## PF3D7_0402400 (Uncharacterized protein) in Plasmodium falciparum

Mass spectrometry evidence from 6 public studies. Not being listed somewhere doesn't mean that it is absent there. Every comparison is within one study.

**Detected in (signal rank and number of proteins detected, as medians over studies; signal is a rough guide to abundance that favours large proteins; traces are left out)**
  asexual blood stage (Plasmodium falciparum with Homo sapiens)  no. 730 of 5900 (1 study)
  cultured cells  no. 1000 of 3800 (2 studies, 900 to 1100)
  gametocytes  no. 1200 of 4300 (1 study)
  stage V gametocytes  no. 1100 of 2300 (1 study)
  cultured cells (Plasmodium falciparum with Homo sapiens)  no. 1400 of 2500 (1 study)

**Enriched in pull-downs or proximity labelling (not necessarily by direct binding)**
  PfAP2-P-3HA pull-down vs control pull-down, in anti-HA immunoprecipitates from Plasmodium falciparum DiCre clone II3 parasites in human erythrocytes at 16 h post-invasion: 2.1x (n=3)